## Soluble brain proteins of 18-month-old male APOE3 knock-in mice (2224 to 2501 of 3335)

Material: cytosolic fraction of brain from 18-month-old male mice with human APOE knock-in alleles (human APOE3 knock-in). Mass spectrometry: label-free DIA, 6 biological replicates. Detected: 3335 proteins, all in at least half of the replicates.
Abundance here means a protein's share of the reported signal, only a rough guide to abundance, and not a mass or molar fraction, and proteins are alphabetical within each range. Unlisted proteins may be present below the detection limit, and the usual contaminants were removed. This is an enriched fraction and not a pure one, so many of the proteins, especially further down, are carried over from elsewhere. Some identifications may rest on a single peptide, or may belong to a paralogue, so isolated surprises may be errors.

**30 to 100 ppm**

| Gene name | Protein name | Known location |
| --- | --- | --- |
| Aass | Alpha-aminoadipic semialdehyde synthase, mitochondrial | mitochondrion |
| Abcf1 | ATP-binding cassette sub-family F member 1 | cytoplasm and nucleus |
| Acad8 | Isobutyryl-CoA dehydrogenase, mitochondrial | mitochondrion |
| Acbd3 | Golgi resident protein GCP60 | Golgi and mitochondrion |
| Acsl4 | Long-chain-fatty-acid--CoA ligase 4 | mitochondrion and peroxisome |
| Adcy9 | Adenylate cyclase type 9 | cell membrane |
| Adgrl3 | Adhesion G protein-coupled receptor L3 | cell membrane and postsynaptic cell membrane |
| Adrm1 | Proteasomal ubiquitin receptor ADRM1 | cytoplasm and nucleus |
| Ahsg | Alpha-2-HS-glycoprotein | secreted |
| Akt2 | RAC-beta serine/threonine-protein kinase | cytoplasm and nucleus |
| Ank3 | Ankyrin-3 | cytoplasm and cytoskeleton |
| Ankfy1 | Rabankyrin-5 | cytoplasm and endosome membrane |
| Ap3b1 | AP-3 complex subunit beta-1 | cytoplasmic vesicle and clathrin-coated vesicle membrane |
| Apod | Apolipoprotein D | secreted |
| Apoo | MICOS complex subunit Mic26 | mitochondrion and endoplasmic reticulum |
| Arfip1 | Arfaptin-1 | Golgi |
| Atg2b | Autophagy-related protein 2 homolog B | preautophagosomal structure membrane and lipid droplet |
| Atp6ap2 | Renin receptor | endoplasmic reticulum and lysosome |
| Atxn2 | Ataxin-2 | cytoplasm |
| Babam1 | BRISC and BRCA1-A complex member 1 | cytoplasm and nucleus |
| Babam2 | BRISC and BRCA1-A complex member 2 | cytoplasm and nucleus |
| Bag4 | BAG family molecular chaperone regulator 4 | cytoplasm |
| Bcl2l13 | Bcl-2-like protein 13 | mitochondrion |
| Bpgm | Bisphosphoglycerate mutase |  |
| Brox | BRO1 domain-containing protein BROX | nucleus |
| Btbd8 | BTB/POZ domain-containing protein 8 | cell projection and axon |
| Cacna1e | Voltage-dependent R-type calcium channel subunit alpha-1E | membrane |
| Cacnb4 | Voltage-dependent L-type calcium channel subunit beta-4 |  |
| Camsap2 | Calmodulin-regulated spectrin-associated protein 2 | cytoplasm and cytoskeleton |
| Castor2 | Cytosolic arginine sensor for mTORC1 subunit 2 | cytoplasm and cytosol |
| Cbl | E3 ubiquitin-protein ligase CBL | cytoplasm and cell membrane |
| Cbx3 | Chromobox protein homolog 3 | nucleus |
| Ccdc177 | Coiled-coil domain-containing protein 177 |  |
| Cd99l2 | CD99 antigen-like protein 2 | cell membrane and cell junction |
| Cdk18 | Cyclin-dependent kinase 18 |  |
| Cdkn1b | Cyclin-dependent kinase inhibitor 1B | nucleus and cytoplasm |
| Cetn2 | Centrin-2 | cytoplasm and cytoskeleton |
| Chmp4b | Charged multivesicular body protein 4b | cytoplasm and cytosol |
| Chn1 | N-chimaerin |  |
| Cisd1 | CDGSH iron-sulfur domain-containing protein 1 | mitochondrion |
| Ckap4 | Cytoskeleton-associated protein 4 | endoplasmic reticulum and cell membrane |
| Ckmt2 | Creatine kinase S-type, mitochondrial | mitochondrion |
| Clcn6 | H(+)/Cl(-) exchange transporter 6 | late endosome membrane |
| Cnn2 | Calponin-2 |  |
| Copg2 | Coatomer subunit gamma-2 | cytoplasm and cytosol |
| Copz1 | Coatomer subunit zeta-1 | cytoplasm and Golgi |
| Coq9 | Ubiquinone biosynthesis protein COQ9, mitochondrial | mitochondrion |
| Cox5b | Cytochrome c oxidase subunit 5B, mitochondrial | mitochondrion |
| Cpne7 | Copine-7 | cytoplasm and nucleus |
| Cpne9 | Copine-9 |  |
| Cpped1 | Serine/threonine-protein phosphatase CPPED1 | cytoplasm |
| Cpsf6 | Cleavage and polyadenylation specificity factor subunit 6 | nucleus and nucleoplasm |
| Cryzl2 | Quinone oxidoreductase-like protein 2 |  |
| Csad | Cysteine sulfinic acid decarboxylase |  |
| Csk | Tyrosine-protein kinase CSK | cytoplasm and cell membrane |
| Csnk1a1 | Casein kinase I isoform alpha | cytoplasm and cytoskeleton |
| Cspg5 | Chondroitin sulfate proteoglycan 5 | cell membrane and synaptic cell membrane |
| Ctnna1 | Catenin alpha-1 | cytoplasm and cytoskeleton |
| Cyp2a5 | Cytochrome P450 2A5 | endoplasmic reticulum and microsome membrane |
| Dcun1d1 | DCN1-like protein 1 | nucleus and cytoplasm |
| Ddhd2 | Triacylglycerol hydrolase DDHD2 | cytoplasm and cytosol |
| Ddx17 | Probable ATP-dependent RNA helicase DDX17 | nucleus and nucleolus |
| Dlgap4 | Disks large-associated protein 4 | membrane |
| Dnajb11 | DnaJ homolog subfamily B member 11 | endoplasmic reticulum |
| Dnajb2 | DnaJ homolog subfamily B member 2 | cytoplasm and nucleus |
| Dnajb6 | DnaJ homolog subfamily B member 6 | cytoplasm and perinuclear region |
| Dnajc7 | DnaJ homolog subfamily C member 7 | cytoplasm and nucleus |
| Dpm1 | Dolichol-phosphate mannosyltransferase subunit 1 | endoplasmic reticulum |
| Dtd2 | D-aminoacyl-tRNA deacylase 2 | cytoplasm |
| Dus3l | tRNA-dihydrouridine(47) synthase [NAD(P)(+)]-like |  |
| Edc4 | Enhancer of mRNA-decapping protein 4 | cytoplasm and p-body |
| Eef1e1 | Eukaryotic translation elongation factor 1 epsilon-1 | cytoplasm and nucleus |
| Eif2b5 | Translation initiation factor eIF2B subunit epsilon | cytoplasm and cytosol |
| Eif2s2 | Eukaryotic translation initiation factor 2 subunit 2 | cytoplasm and cytosol |
| Eif3m | Eukaryotic translation initiation factor 3 subunit M | cytoplasm |
| Emc1 | ER membrane protein complex subunit 1 | endoplasmic reticulum |
| Emc2 | ER membrane protein complex subunit 2 | endoplasmic reticulum |
| Emc3 | ER membrane protein complex subunit 3 | endoplasmic reticulum |
| Enah | Protein enabled homolog | cytoplasm and cytoskeleton |
| Eri3 | ERI1 exoribonuclease 3 |  |
| Ero1a | ERO1-like protein alpha | endoplasmic reticulum and Golgi |
| Etnppl | Ethanolamine-phosphate phospho-lyase | mitochondrion |
| Evl | Ena/VASP-like protein | cytoplasm and cytoskeleton |
| Exoc7 | Exocyst complex component 7 | cytoplasm and cytosol |
| Fbxo3 | F-box only protein 3 | nucleus |
| Fgb | Fibrinogen beta chain | secreted |
| Fgf14 | Fibroblast growth factor 14 | nucleus |
| Fkbp1b | Peptidyl-prolyl cis-trans isomerase FKBP1B | cytoplasm and sarcoplasmic reticulum |
| Flad1 | FAD synthase | cytoplasm |
| Flnb | Filamin-B | cytoplasm and cell cortex |
| Fry | Protein furry homolog | cytoplasm and cytoskeleton |
| Gabbr1 | Gamma-aminobutyric acid type B receptor subunit 1 | cell membrane and postsynaptic cell membrane |
| Gabbr2 | Gamma-aminobutyric acid type B receptor subunit 2 | cell membrane and postsynaptic cell membrane |
| Gabra1 | Gamma-aminobutyric acid receptor subunit alpha-1 | postsynaptic cell membrane and cell membrane |
| Gabrb3 | Gamma-aminobutyric acid receptor subunit beta-3 | postsynaptic cell membrane and cell membrane |
| Gcat | 2-amino-3-ketobutyrate coenzyme A ligase, mitochondrial | mitochondrion and nucleus |
| Gdap1 | Ganglioside-induced differentiation-associated protein 1 | mitochondrion and cytoplasm |
| Gde1 | Glycerophosphodiester phosphodiesterase 1 | cell membrane and cytoplasmic vesicle membrane |
| Gga3 | ADP-ribosylation factor-binding protein GGA3 | Golgi and endosome membrane |
| Gltp | Glycolipid transfer protein | cytoplasm |
| Gmppa | Mannose-1-phosphate guanylyltransferase regulatory subunit alpha | cytoplasm |
| Gmpr2 | GMP reductase 2 |  |
| Gnas | Guanine nucleotide-binding protein G(s) subunit alpha isoforms XLas | cell membrane and apical cell membrane |
| Gng2 | Guanine nucleotide-binding protein G(I)/G(S)/G(O) subunit gamma-2 | cell membrane |
| Gng3 | Guanine nucleotide-binding protein G(I)/G(S)/G(O) subunit gamma-3 | cell membrane |
| Grm2 | Metabotropic glutamate receptor 2 | cell membrane and synapse |
| Gsdme | Gasdermin-E | cell membrane and cytoplasm |
| Gstt1 | Glutathione S-transferase theta-1 | cytoplasm and nucleus |
| Gstt3 | Glutathione S-transferase theta-3 | cytoplasm |
| Habp4 | Intracellular hyaluronan-binding protein 4 | nucleus and cytoplasm |
| Hace1 | E3 ubiquitin-protein ligase HACE1 | Golgi and cytoplasm |
| Hdac2 | Histone deacetylase 2 | nucleus and cytoplasm |
| Hecw2 | E3 ubiquitin-protein ligase HECW2 | cytoplasm and cytoskeleton |
| Hemk2 | Methyltransferase HEMK2 | nucleus |
| Hikeshi | Protein Hikeshi | cytoplasm and cytosol |
| Hmgcs1 | Hydroxymethylglutaryl-CoA synthase, cytoplasmic | cytoplasm |
| Hnrnpdl | Heterogeneous nuclear ribonucleoprotein D-like | nucleus and cytoplasm |
| Hs1bp3 | HCLS1-binding protein 3 |  |
| Ighg2b | Immunoglobulin heavy constant gamma 2B | cell membrane and secreted |
| Immt | MICOS complex subunit Mic60 | mitochondrion |
| Impdh1 | Inosine-5'-monophosphate dehydrogenase 1 | cytoplasm and nucleus |
| Inmt | Indolethylamine N-methyltransferase | cytoplasm |
| Inpp5f | Phosphatidylinositide phosphatase SAC2 | membrane and clathrin-coated pit |
| Iqgap2 | Ras GTPase-activating-like protein IQGAP2 |  |
| Isca1 | Iron-sulfur cluster assembly 1 homolog, mitochondrial | mitochondrion |
| Isca2 | Iron-sulfur cluster assembly 2 homolog, mitochondrial | mitochondrion |
| Itgav | Integrin alpha-V | cell membrane and cell junction |
| Kiaa1671 | Uncharacterized protein KIAA1671 |  |
| Lamp1 | Lysosome-associated membrane glycoprotein 1 | lysosome and endosome membrane |
| Lingo1 | Leucine-rich repeat and immunoglobulin-like domain-containing nogo receptor-interacting protein 1 | cell membrane |
| Lrrc40 | Leucine-rich repeat-containing protein 40 |  |
| Lrrc8a | Volume-regulated anion channel subunit LRRC8A | cell membrane and lysosome |
| Lsm12 | Protein LSM12 | cytoplasm |
| Lsm14b | Protein LSM14 homolog B | cytoplasm and cytoplasmic ribonucleoprotein granule |
| Mast1 | Microtubule-associated serine/threonine-protein kinase 1 | cell membrane and cytoplasm |
| Mcee | Methylmalonyl-CoA epimerase, mitochondrial | mitochondrion |
| Mecr | Enoyl-[acyl-carrier-protein] reductase, mitochondrial | mitochondrion |
| Metap2 | Methionine aminopeptidase 2 | cytoplasm |
| Msn | Moesin | cell membrane and cytoplasm |
| Mtmr1 | Phosphatidylinositol-3-phosphate phosphatase MTMR1 | cell membrane and cytoplasm |
| Mtmr6 | Phosphatidylinositol-3,5-bisphosphate 3-phosphatase MTMR6 | cytoplasm and endoplasmic reticulum |
| Mtmr9 | Myotubularin-related protein 9 | cytoplasm and cell projection |
| Mtss2 | Protein MTSS 2 | cytoplasm and cell projection |
| Mvd | Diphosphomevalonate decarboxylase | cytoplasm |
| Nav1 | Neuron navigator 1 | cytoplasm and cytoskeleton |
| Nde1 | Nuclear distribution protein nudE homolog 1 | cytoplasm and cytoskeleton |
| Ndel1 | Nuclear distribution protein nudE-like 1 | cytoplasm and cytoskeleton |
| Ndufa12 | NADH dehydrogenase [ubiquinone] 1 alpha subcomplex subunit 12 | mitochondrion |
| Ndufa6 | NADH dehydrogenase [ubiquinone] 1 alpha subcomplex subunit 6 | mitochondrion |
| Ndufa9 | NADH dehydrogenase [ubiquinone] 1 alpha subcomplex subunit 9, mitochondrial | mitochondrion |
| Ndufs4 | NADH dehydrogenase [ubiquinone] iron-sulfur protein 4, mitochondrial | mitochondrion |
| Ndufs7 | NADH dehydrogenase [ubiquinone] iron-sulfur protein 7, mitochondrial | mitochondrion |
| Ndufv1 | NADH dehydrogenase [ubiquinone] flavoprotein 1, mitochondrial | mitochondrion |
| Necap2 | Adaptin ear-binding coat-associated protein 2 | cytoplasmic vesicle and clathrin-coated vesicle membrane |
| Nfs1 | Cysteine desulfurase | mitochondrion |
| Niban2 | Protein Niban 2 | cytoplasm and cytosol |
| Nol3 | Nucleolar protein 3 | cytoplasm and mitochondrion |
| Nrbp2 | Nuclear receptor-binding protein 2 | cytoplasm |
| Nudcd1 | NudC domain-containing protein 1 | cytoplasm and nucleus |
| Nudt16 | U8 snoRNA-decapping enzyme | nucleus and nucleolus |
| Nudt2 | Bis(5'-nucleosyl)-tetraphosphatase [asymmetrical] |  |
| Olfm1 | Noelin | secreted and synapse |
| Orc5 | Origin recognition complex subunit 5 | nucleus and chromosome |
| Osbpl2 | Oxysterol-binding protein-related protein 2 | cytoplasm and cytosol |
| Osgep | tRNA N6-adenosine threonylcarbamoyltransferase | cytoplasm and nucleus |
| Ostf1 | Osteoclast-stimulating factor 1 | cytoplasm |
| Otud6b | Deubiquitinase OTUD6B |  |
| Pacs2 | Phosphofurin acidic cluster sorting protein 2 | endoplasmic reticulum and mitochondrion |
| Pank3 | Pantothenate kinase 3 | cytoplasm |
| Patj | InaD-like protein | cell junction and tight junction |
| Pde4a | 3',5'-cyclic-AMP phosphodiesterase 4A | cytoplasm and cytosol |
| Pfkfb2 | 6-phosphofructo-2-kinase/fructose-2,6-bisphosphatase 2 |  |
| Pgam2 | Phosphoglycerate mutase 2 |  |
| Pik3ca | Phosphatidylinositol 4,5-bisphosphate 3-kinase catalytic subunit alpha isoform |  |
| Pik3r4 | Phosphoinositide 3-kinase regulatory subunit 4 | late endosome and cytoplasmic vesicle |
| Plekho2 | Pleckstrin homology domain-containing family O member 2 |  |
| Plxna1 | Plexin-A1 | cell membrane |
| Pomgnt2 | Protein O-linked-mannose beta-1,4-N-acetylglucosaminyltransferase 2 | endoplasmic reticulum |
| Ppat | Amidophosphoribosyltransferase |  |
| Ppfia2 | Liprin-alpha-2 | cytoplasm and cell surface |
| Ppm1b | Protein phosphatase 1B | cytoplasm and cytosol |
| Ppp1cc | Serine/threonine-protein phosphatase PP1-gamma catalytic subunit | cytoplasm and nucleus |
| Ppp1r21 | Protein phosphatase 1 regulatory subunit 21 | early endosome |
| Ppp3r2 | Calcineurin subunit B type 2 | mitochondrion |
| Ppp4c | Serine/threonine-protein phosphatase 4 catalytic subunit | cytoplasm and nucleus |
| Prex1 | Phosphatidylinositol 3,4,5-trisphosphate-dependent Rac exchanger 1 protein | cytoplasm and cytosol |
| Prkag1 | 5'-AMP-activated protein kinase subunit gamma-1 |  |
| Prmt8 | Protein arginine N-methyltransferase 8 | cell membrane |
| Prps2 | Ribose-phosphate pyrophosphokinase 2 |  |
| Psap | Prosaposin | secreted and lysosome |
| Ptbp1 | Polypyrimidine tract-binding protein 1 | nucleus |
| Ptprd | Receptor-type tyrosine-protein phosphatase delta | membrane |
| Ptprn | Receptor-type tyrosine-protein phosphatase-like N | membrane and cytoplasmic vesicle |
| Ptprn2 | Receptor-type tyrosine-protein phosphatase N2 | cytoplasmic vesicle and secretory vesicle membrane |
| Pycr2 | Pyrroline-5-carboxylate reductase 2 | cytoplasm and mitochondrion |
| Rab3gap1 | Rab3 GTPase-activating protein catalytic subunit | cytoplasm and endoplasmic reticulum |
| Rabepk | Rab9 effector protein with kelch motifs | cytoplasm and endosome membrane |
| Rabgap1 | Rab GTPase-activating protein 1 | cytoplasm and cytosol |
| Rap2c | Ras-related protein Rap-2c | cytoplasm and recycling endosome membrane |
| Rbfox3 | RNA binding protein fox-1 homolog 3 | nucleus and cytoplasm |
| Rbm39 | RNA-binding protein 39 | nucleus |
| Rdh14 | Retinol dehydrogenase 14 |  |
| Rdx | Radixin | cell membrane and cytoplasm |
| Reps1 | RalBP1-associated Eps domain-containing protein 1 | membrane and clathrin-coated pit |
| Rimoc1 | RAB7A-interacting MON1-CCZ1 complex subunit 1 | cytoplasm and cytosol |
| Rpl22l1 | Ribosomal protein eL22-like 1 |  |
| Rpl35 | Large ribosomal subunit protein uL29 | cytoplasm |
| Rrbp1 | Ribosome-binding protein 1 | endoplasmic reticulum |
| S100a16 | Protein S100-A16 | nucleus and nucleolus |
| Sarm1 | NAD(+) hydrolase SARM1 | cytoplasm and cell projection |
| Scfd1 | Sec1 family domain-containing protein 1 | cytoplasm and endoplasmic reticulum |
| Scrn2 | Secernin-2 |  |
| Sec24a | Protein transport protein Sec24A | cytoplasmic vesicle and copii-coated vesicle membrane |
| Sema7a | Semaphorin-7A | cell membrane |
| Sephs1 | Selenide, water dikinase 1 | cell membrane and nucleus |
| Sez6l | Seizure 6-like protein | cell membrane and endoplasmic reticulum |
| Sfxn1 | Sideroflexin-1 | mitochondrion |
| Sgpl1 | Sphingosine-1-phosphate lyase 1 | endoplasmic reticulum |
| Sh3gl1 | Endophilin-A2 | cytoplasm and early endosome membrane |
| Skic8 | Superkiller complex protein 8 | nucleus and cytoplasm |
| Slc1a4 | Neutral amino acid transporter A | membrane and melanosome |
| Slc25a22 | Mitochondrial glutamate carrier 1 | mitochondrion |
| Slc6a7 | Sodium-dependent proline transporter | synaptic cell membrane |
| Slc7a14 | Solute carrier family 7 member 14 | lysosome |
| Slc9a6 | Sodium/hydrogen exchanger 6 | endosome membrane and recycling endosome membrane |
| Snrpd2 | Small nuclear ribonucleoprotein Sm D2 | cytoplasm and cytosol |
| Snx16 | Sorting nexin-16 | early endosome membrane and late endosome membrane |
| Sos1 | Son of sevenless homolog 1 |  |
| Spag9 | C-Jun-amino-terminal kinase-interacting protein 4 | cytoplasm and perinuclear region |
| Srp68 | Signal recognition particle subunit SRP68 | cytoplasm and nucleus |
| Srprb | Signal recognition particle receptor subunit beta | endoplasmic reticulum |
| Strip1 | Striatin-interacting protein 1 | cytoplasm |
| Sv2c | Synaptic vesicle glycoprotein 2C | cytoplasmic vesicle and secretory vesicle |
| Syap1 | Synapse-associated protein 1 | cytoplasm and perinuclear region |
| Tdrd1 | Tudor domain-containing protein 1 | cytoplasm |
| Tiam2 | Rho guanine nucleotide exchange factor TIAM2 | cytoplasm and cell projection |
| Tmem263 | Transmembrane protein 263 | membrane |
| Tns3 | Tensin-3 | cell junction and focal adhesion |
| Trim32 | E3 ubiquitin-protein ligase TRIM32 | cytoplasm |
| Tsfm | Elongation factor Ts, mitochondrial | mitochondrion |
| Ttc38 | Tetratricopeptide repeat protein 38 |  |
| Ttc39c | Tetratricopeptide repeat protein 39C |  |
| Ttyh3 | Protein tweety homolog 3 | cell membrane |
| Txnrd2 | Thioredoxin reductase 2, mitochondrial | mitochondrion |
| Ubash3b | Ubiquitin-associated and SH3 domain-containing protein B | cytoplasm and nucleus |
| Ube2h | Ubiquitin-conjugating enzyme E2 H |  |
| Ube3a | Ubiquitin-protein ligase E3A | cytoplasm and nucleus |
| Ube4a | Ubiquitin conjugation factor E4 A | cytoplasm |
| Ubxn7 | UBX domain-containing protein 7 | nucleus |
| Upf2 | Regulator of nonsense transcripts 2 | cytoplasm and perinuclear region |
| Usp46 | Ubiquitin carboxyl-terminal hydrolase 46 | cytoplasm |
| Usp8 | Ubiquitin carboxyl-terminal hydrolase 8 | cytoplasm and nucleus |
| Vgf | Neurosecretory protein VGF | secreted and cytoplasmic vesicle |
| Vps11 | Vacuolar protein sorting-associated protein 11 homolog | late endosome membrane and lysosome |
| Vps35l | VPS35 endosomal protein-sorting factor-like | membrane and endosome |
| Vps50 | Syndetin | recycling endosome and membrane |
| Washc2 | WASH complex subunit 2 | early endosome membrane and cell membrane |
| Wdfy3 | WD repeat and FYVE domain-containing protein 3 | nucleus and cytoplasm |
| Wipf2 | WAS/WASL-interacting protein family member 2 | cytoplasm and cytoskeleton |
| Xdh | Xanthine dehydrogenase/oxidase | cytoplasm and peroxisome |
| Xpo5 | Exportin-5 | nucleus and cytoplasm |
| Yeats2 | YEATS domain-containing protein 2 | nucleus |
| Zbtb8os | Protein archease |  |
| Zer1 | Protein zer-1 homolog |  |

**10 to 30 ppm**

| Gene | Name | Known location |
| --- | --- | --- |
| Asap2 | Arf-GAP with SH3 domain, ANK repeat and PH domain-containing protein 2 | cytoplasm and Golgi |
| Chrm1 | Muscarinic acetylcholine receptor M1 | cell membrane and postsynaptic cell membrane |
| Dennd10 | DENN domain-containing protein 10 | late endosome |
| Gng4 | Guanine nucleotide-binding protein G(I)/G(S)/G(O) subunit gamma-4 | cell membrane |
| Itih3 | Inter-alpha-trypsin inhibitor heavy chain H3 | secreted |
| Lman2 | Vesicular integral-membrane protein VIP36 | Golgi |
| Lztfl1 | Leucine zipper transcription factor-like protein 1 | cytoplasm |
| Mtmr2 | Phosphatidylinositol-3,5-bisphosphate 3-phosphatase MTMR2 | cytoplasm and early endosome membrane |
| Pdlim5 | PDZ and LIM domain protein 5 | postsynaptic density and presynapse |
| Pigs | GPI-anchor transamidase component PIGS | endoplasmic reticulum |
| S100a11 | Protein S100-A11 | cytoplasm and nucleus |
| Snap29 | Synaptosomal-associated protein 29 | cytoplasm and Golgi |
| Snrpn | Small nuclear ribonucleoprotein-associated protein N | nucleus |
| Vkorc1l1 | Vitamin K epoxide reductase complex subunit 1-like protein 1 | endoplasmic reticulum |